## Canis lupus MVP, Major vault protein

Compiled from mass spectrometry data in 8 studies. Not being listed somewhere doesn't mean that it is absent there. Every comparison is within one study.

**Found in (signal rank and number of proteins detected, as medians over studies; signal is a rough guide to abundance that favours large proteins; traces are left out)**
mammary tumor: no. 280 of 2000 (1 study)
endothelial colony-forming cells: no. 700 of 7200 (1 study)
MDCK cells (Canis lupus familiaris with Influenza A virus): no. 320 of 1300 (1 study)
SI-6 cells (Canis lupus familiaris with Influenza A virus): no. 360 of 1300 (1 study)
cerebrospinal fluid: no. 470 of 1000 (1 study)

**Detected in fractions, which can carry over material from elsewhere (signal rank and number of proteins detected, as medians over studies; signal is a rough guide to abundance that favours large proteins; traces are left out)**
dog uterine stromal cells, extracellular vesicles: no. 9 of 2200 (1 study)
MDCK cells, extracellular vesicles: no. 34 of 680 (2 studies, 31 to 38)
cecum, mucus: no. 290 of 2700 (1 study)
ileum, mucus: no. 340 of 3100 (1 study)
proximal colon, mucus: no. 370 of 3200 (1 study)
duodenum, mucus: no. 390 of 3300 (1 study)
jejunum, mucus: no. 420 of 3500 (1 study)
distal colon, mucus: no. 430 of 3600 (1 study)